Golph3l, Golgi phosphoprotein 3-like in Mus musculus

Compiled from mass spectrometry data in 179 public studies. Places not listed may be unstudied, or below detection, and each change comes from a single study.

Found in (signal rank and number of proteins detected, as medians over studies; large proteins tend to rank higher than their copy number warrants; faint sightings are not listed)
distal colon [rank 580 of 6000 (1 study)]
proximal colon [rank 580 of 5900 (1 study)]
colon epithelium (Mus musculus with Citrobacter rodentium) [rank 770 of 6300 (1 study)]
nucleus accumbens [rank 810 of 5400 (1 study)]
large intestine [rank 1100 of 7300 (1 study)]
intestinal epithelial cells [rank 1100 of 7300 (1 study)]
colon epithelial cells [rank 1000 of 5800 (4 studies, 860 to 1200)]
Paneth cells [rank 1100 of 4600 (1 study)]
Paneth cells (Mus musculus with Salmonella enterica) [rank 1200 of 4600 (1 study)]
colon [rank 1000 of 3400 (11 studies, middle half 900 to 1100)]
colon enterocytes [rank 690 of 1500 (1 study)]
pancreas [rank 1900 of 7400 (2 studies, 1500 to 2200)]
colonic mucus [rank 840 of 1500 (1 study)]
mast cells [rank 1900 of 6600 (1 study)]
ileum [rank 1900 of 6100 (1 study)]
intestine [rank 2200 of 7600 (3 studies, 1100 to 2700)]
colon absorptive progenitor cells [rank 1000 of 1600 (1 study)]
colon (Mus musculus with Citrobacter rodentium) [rank 1800 of 4700 (1 study)]
cecum [rank 1800 of 4200 (1 study)]
MIN6 cells [rank 2500 of 8300 (1 study)]
mini-oocytes [rank 2300 of 6000 (1 study)]
pluripotent stem cells [rank 2500 of 7000 (1 study)]
neural stem cells [rank 2400 of 6000 (2 studies, 1500 to 3200)]
intestinal crypts [rank 2000 of 4100 (1 study)]
cecal submucosal edema [rank 1400 of 2100 (1 study)]
immortalized bone marrow-derived macrophages [rank 2600 of 6300 (1 study)]
full-grown oocytes [rank 2100 of 4200 (1 study)]
RAW264.7 cells (Mus musculus with Streptococcus suis) [rank 1800 of 2800 (1 study)]
bone marrow-derived macrophages [rank 2700 of 6300 (6 studies, 760 to 4100)]
embryo head [rank 3000 of 7400 (1 study)]
late 1-cell embryo [rank 2500 of 5200 (2 studies, 2500 to 2600)]
pancreatic cancer organoids [rank 2500 of 5100 (1 study)]
late 2-cell embryo [rank 2700 of 5200 (2 studies, 2400 to 3000)]
hematopoietic progenitor cells [rank 3000 of 6600 (1 study)]
RAW264.7 cells [rank 2800 of 5500 (2 studies, 2600 to 3000)]
sperm [rank 2400 of 4200 (1 study)]
cortex [rank 3100 of 6700 (1 study)]
spinal cord macrophages [rank 3500 of 8400 (1 study)]
small intestine epithelium [rank 2700 of 4900 (1 study)]
N9 microglia [rank 3200 of 6300 (1 study)]
pancreatic islets [rank 3400 of 7200 (4 studies, 2600 to 3500)]
pancreatic epithelial cells [rank 2900 of 5400 (1 study)]
immortalized macrophages [rank 2800 of 4900 (1 study)]
Hoxb8-derived macrophages [rank 2600 of 4300 (1 study)]
bone marrow [rank 3500 of 7600 (2 studies, 3200 to 3900)]
bone marrow inflammatory monocytes [rank 3300 of 6700 (1 study)]
MII oocytes [rank 2900 of 5200 (2 studies, 2700 to 3200)]
testis [rank 4000 of 9600 (2 studies, 3200 to 4900)]
skeletal muscle [rank 3600 of 7500 (2 studies, 2900 to 4300)]
embryonic cerebral cortex [rank 3300 of 6200 (2 studies, 2600 to 4000)]
sublingual gland [rank 2600 of 3900 (1 study)]
astrocytes [rank 3400 of 6200 (1 study)]
spleen [rank 3700 of 7500 (7 studies, 3000 to 5200)]
retinal progenitor cells [rank 3000 of 4700 (1 study)]
glomerulus [rank 3400 of 6300 (1 study)]
small intestine [rank 3400 of 6000 (2 studies, 2400 to 4300)]
lung tumor [rank 3200 of 5500 (1 study)]
forebrain [rank 3800 of 7600 (1 study)]
Th17 cells [rank 3400 of 6000 (1 study)]
midbrain [rank 3200 of 5100 (1 study)]
cortical astrocytes [rank 3600 of 6500 (1 study)]
stomach [rank 3900 of 7700 (3 studies, 3800 to 4300)]
NSC-34 cells [rank 3500 of 6300 (1 study)]
ML-1 cells [rank 3700 of 7000 (1 study)]
pelvis [rank 3500 of 6100 (1 study)]
embryonic stem cells [rank 3500 of 5900 (10 studies, middle half 3100 to 4400)]
gastric epithelial cells [rank 3000 of 4400 (1 study)]
BV-2 cells [rank 3600 of 6200 (3 studies, 3200 to 4300)]
striatum [rank 3300 of 5100 (1 study)]
mIMCD3 cells [rank 3400 of 5400 (1 study)]
pancreatic cancer cells [rank 3900 of 7100 (1 study)]
microglia [rank 3900 of 7200 (4 studies, 3800 to 4800)]
Ba/F3 cells [rank 3500 of 5700 (1 study)]
femur [rank 3700 of 6200 (1 study)]
lung fibroblasts [rank 4000 of 7100 (1 study)]
activated splenocytes [rank 3400 of 5000 (1 study)]
T cells [rank 3600 of 5700 (2 studies, 2800 to 4400)]
peritoneal exudate cells [rank 3300 of 4700 (1 study)]
peritoneal macrophages [rank 3900 of 6800 (1 study)]
CD4+ T cells [rank 4000 of 6900 (2 studies, 3000 to 4900)]
E0771 cells [rank 3700 of 6000 (1 study)]
splenic red pulp macrophages [rank 3900 of 6400 (1 study)]
IMG microglial cells [rank 4200 of 7700 (2 studies, 4100 to 4400)]
liver [rank 4200 of 7500 (8 studies, middle half 3700 to 5000)]
blood myeloid cells [rank 3800 of 6000 (1 study)]
BMA3.1A7 cells [rank 3600 of 5500 (1 study)]
activated B cells [rank 4300 of 7800 (2 studies, 4100 to 4600)]
epididymal white adipose tissue [rank 4100 of 6700 (2 studies, 4100 to 4200)]
cortical neurons [rank 4200 of 7000 (2 studies, 3600 to 4800)]
hepatoma cells [rank 4700 of 8600 (1 study)]
forearm bone [rank 4000 of 6400 (1 study)]
J774A.1 cells [rank 3900 of 5900 (1 study)]
retina [rank 4400 of 7700 (1 study)]
glomeruli [rank 5000 of 9700 (1 study)]
cultured microglia [rank 4300 of 7000 (1 study)]
lung [rank 4500 of 7700 (6 studies, 4000 to 5900)]
MutuDC cells [rank 4100 of 6400 (1 study)]
kidney [rank 4400 of 7400 (4 studies, 3400 to 4900)]
CD8+ T cells [rank 4300 of 6900 (6 studies, 3800 to 4500)]
γδT17 cells [rank 4000 of 6100 (1 study)]
blood progenitor cells [rank 4700 of 8300 (1 study)]
Hepa 1-6 cells [rank 4600 of 7800 (1 study)]
embryonic fibroblasts [rank 4300 of 6700 (7 studies, 2100 to 5600)]
diaphragm [rank 4200 of 6100 (1 study)]
gonadal adipose tissue [rank 4300 of 6400 (1 study)]
tenocytes [rank 4200 of 6200 (1 study)]
liver sinusoidal endothelial cells [rank 4300 of 6500 (1 study)]
adipose tissue [rank 4300 of 6500 (1 study)]
brain [rank 5000 of 8600 (4 studies, 4200 to 5900)]
gonadal white adipocytes [rank 4800 of 7600 (1 study)]
fibroblasts [rank 4900 of 7900 (1 study)]
paw skin [rank 4600 of 6900 (2 studies, 4400 to 4700)]
dorsal root ganglion [rank 5200 of 8800 (2 studies, 4900 to 5500)]
podocytes [rank 4800 of 7400 (1 study)]
NIH-3T3 cells [rank 4600 of 6800 (1 study)]
brain endothelial cells [rank 4800 of 7200 (1 study)]
ovary [rank 5200 of 7900 (1 study)]
somites [rank 5100 of 7500 (1 study)]
primary neurons [rank 5600 of 9200 (1 study)]
thymus [rank 5400 of 8000 (1 study)]
thoracic aorta [rank 5400 of 7900 (1 study)]
subcutaneous adipose tissue [rank 5700 of 8700 (1 study)]
visceral adipose tissue [rank 5700 of 8700 (1 study)]
kidney glomerulus [rank 6000 of 8800 (1 study)]
thalamus [rank 6100 of 8800 (1 study)]

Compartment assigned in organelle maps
endoplasmic reticulum and golgi apparatus [E14TG2a cells]

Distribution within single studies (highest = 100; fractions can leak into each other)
BV-2 cells 100, microglia 51, cultured microglia 43
large intestine 100, small intestine 29, bone marrow 22, stomach 18, down to brain 10
fractions of neural stem cells: whole 100, cytosol 60, nucleus 40

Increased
bone marrow-derived macrophages from mice; LPS (24 h) vs untreated, wild type: 11× (n=3)
corpus callosum of mice; lysolecithin lesion at 7 dpi vs no injection: 1.5× (n=4)
corpus callosum of mice; lysolecithin lesion at 14 dpi vs no injection: 1.6× (n=5)
mini-gut organoids grown from mouse Lgr5+ intestinal stem cells in Matrigel; differentiated enterocyte-like state (Wnt inhibition with IWP-2) vs crypt-like state (Wnt stimulation with CHIR99021): 2.3× (n=3)
mini-gut organoids grown in Matrigel from mouse Lgr5+ intestinal stem cells; differentiated (Wnt inhibition, IWP-2) vs crypt-like (Wnt stimulation, CHIR99021): 2.3× (n=3)
livers of 5-week-old HyD-LIR flox/flox mice; hepatocyte-specific HyD-LIR-Venus expression (Alb-Cre) vs HyD-LIR flox/flox control without Cre: 1.9×
quiescent primary lung fibroblasts from mice, grown to confluence in culture; 32 °C vs 37 °C, both in 350 mOsm/l medium: 1.4× (n=2)

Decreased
primary B cells from mouse lymph nodes; MYCi361 vs untreated, both activated: 1.6× (n=3)
isolated colonic epithelial cells of mice; epithelial Dhps deletion vs floxed control, both infected with Citrobacter rodentium: 1.8× (n=3)
EpCAM+ colonic epithelial cells sorted from distal colon of C57BL/6 mice; wild-type C. rodentium-attached cells (6 dpi) vs uninfected: 1.4× (n=3)
EpCAM+ colonic epithelial cells sorted from distal colon of C57BL/6 mice; CRM12 C. rodentium-attached cells (6 dpi) vs uninfected: 1.4× (n=3)
mouse embryonic fibroblasts and early iPSC colonies during reprogramming with Yamanaka factors; CYLD-deficient vs wild-type, day 4 of reprogramming: 2.3× (n=3)
mouse embryonic stem cells (E14TG2a) differentiated towards epiblast-like cells; 48 h of epiblast-like cell induction vs untreated: 1.7× (n=4)
liver of female Lal-/- (lysosomal acid lipase-deficient) mice; lanifibranor (30 mg/kg, 21 days) vs vehicle: 1.9× (n=4)
oocyte-like cells (mini-oocytes) induced in culture from mouse embryonic stem cells vs fully grown oocytes collected from ovaries of mice; 8F mini-oocytes (day 21) vs in vivo fully grown oocytes: 1.5× (n=3)
primary hepatocytes isolated from liver of adult male C57BL/6NTac mice and 2D-cultured vs liver of adult male C57BL/6NTac mice; 24 h 2D culture of primary hepatocytes vs whole liver: 2× (n=8)
spleen of C57BL/6J mice; 4 weeks vs 1 week of age: 1.6× (n=10)

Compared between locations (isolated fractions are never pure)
Mus musculus; secretory progenitors and deep crypt secretory cells vs stem cells: 2.7× higher (n=3)
Mus musculus; kidney vs brain: 1.5× higher (n=2)
mouse neural stem cells; nucleus vs whole cell input: 2.4× lower (n=4)
mouse neural stem cells; nucleus vs cytosol: 1.5× lower (n=4)

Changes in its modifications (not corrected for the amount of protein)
S23 phosphorylation (Q8R088): Erk1-knockout, Erk2-null mouse embryonic stem cells expressing analogue-sensitive Erk2 Q103A and inducible cRAF-ErT2; 4OHT induction of cRAF-ErT2 (2 h) vs non-induced, both with DMSO: 1.5× lower (n=3)